ODAD4, Outer dynein arm-docking complex subunit 4 in Homo sapiens

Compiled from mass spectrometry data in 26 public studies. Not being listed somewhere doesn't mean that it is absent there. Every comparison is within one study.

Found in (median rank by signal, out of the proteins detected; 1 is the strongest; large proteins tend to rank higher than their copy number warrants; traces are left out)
• nasal epithelium ALI culture [#540 of 4300 (1 study)]
• lung airway cells [#320 of 1500 (1 study)]
• nasal epithelium ALI culture (Homo sapiens with Severe acute respiratory syndrome coronavirus 2) [#600 of 4300 (1 study)]
• small airway [#520 of 2600 (1 study)]
• sperm [#670 of 4000 (7 studies, 290 to 1200)]
• bronchoalveolar lavage fluid [#740 of 4600 (1 study)]
• tear fluid [#580 of 2400 (2 studies, 250 to 900)]
• honeycomb cyst airway [#750 of 3500 (1 study)]
• air-liquid interface bronchial epithelial cultures (Homo sapiens with Rhinovirus C) [#830 of 1900 (1 study)]
• VL-17A cells [#2000 of 6100 (1 study)]
• testis [#2000 of 3900 (2 studies, 1200 to 2700)]
• bronchial epithelial cells [#2300 of 3700 (1 study)]
• hepatocytes [#2400 of 3500 (1 study)]

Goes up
• miR-34a vs negative control siRNA — human HEK293T cells — 1.5x (n=5)
• abasic-modified miR-34a vs negative control siRNA — human HEK293T cells — 1.5x (n=5)
• day 8 vs day 0 of neuronal induction, 2D culture — human ReNcell neural stem cells differentiated into neurons — 2.9x (n=2)

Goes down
• invasive carcinoma vs FOXJ1-negative epithelium — laser-microdissected epithelial cells from human fallopian tube lesions and high-grade serous carcinoma — quantified only in FOXJ1 negative (n=6)
• fibrotic honeycomb airways vs non-fibrotic control airways — airway cells laser-microdissected from human lung tissue sections — 2x (n=6)
• large cell carcinoma vs adenocarcinoma — early-stage non-small cell lung cancer tumours — 1.4x (n=22)
• day 18 vs day 0 of neuronal induction, 3D culture — human ReNcell neural stem cells differentiated into neurons — 2x (n=2)

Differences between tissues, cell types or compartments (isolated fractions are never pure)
• FOXJ1-positive vs FOXJ1-negative epithelium — laser-microdissected epithelial cells from human fallopian tube lesions and high-grade serous carcinoma — 4x higher (n=25)

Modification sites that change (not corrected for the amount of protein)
• S360 phosphorylation (Q96NG3): brigatinib (2.5 µM, 24 h) vs untreated — human OVCAR-8 ovarian cancer cells — 1.4x higher (n=3)
• S616 phosphorylation (Q96NG3): 10% serum (10 min) vs untreated — human DLD-1 cells — 2.8x higher (n=4)
• S616 phosphorylation (Q96NG3): 10% serum (10 min) vs untreated — human ML-1 cells — 1.6x lower (n=4)
• S624 phosphorylation (Q96NG3): 10% serum (10 min) vs untreated — human DLD-1 cells — 2.8x higher (n=4)
• S624 phosphorylation (Q96NG3): 10% serum (10 min) vs untreated — human ML-1 cells — 1.6x lower (n=4)
• S624 phosphorylation (Q96NG3): 8 days vs 0 min of differentiation — human pluripotent stem cells differentiating into cerebral organoids — 1.8x higher (n=4)